## Zasp67, PDZ domain-containing protein in Drosophila melanogaster [Q9VT49]

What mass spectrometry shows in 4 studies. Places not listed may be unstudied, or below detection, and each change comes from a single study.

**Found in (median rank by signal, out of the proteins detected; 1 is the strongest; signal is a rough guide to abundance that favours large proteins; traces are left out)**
- flight muscle — rank 300 of 2200 (1 study)
- whole body — rank 840 of 4300 (2 studies, 680 to 1000)

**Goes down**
- salm knockdown vs wild type, in indirect flight muscles of adult Drosophila melanogaster: 6-fold (n=2)

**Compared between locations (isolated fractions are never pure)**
- jump muscle vs flight muscle, in Drosophila melanogaster: 38-fold lower (n=2)